Title: Homo sapiens Epididymis luminal protein 60 (HEL60)

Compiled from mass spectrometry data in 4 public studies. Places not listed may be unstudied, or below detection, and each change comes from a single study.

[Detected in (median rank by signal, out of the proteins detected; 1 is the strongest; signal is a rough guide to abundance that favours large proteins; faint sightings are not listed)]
liver microtissues; no. 570 of 1300 (1 study)
coronary artery smooth muscle cells; no. 1000 of 3600 (2 studies, 930 to 1100)
hTERT-BJ-5ta fibroblasts; no. 850 of 2300 (1 study)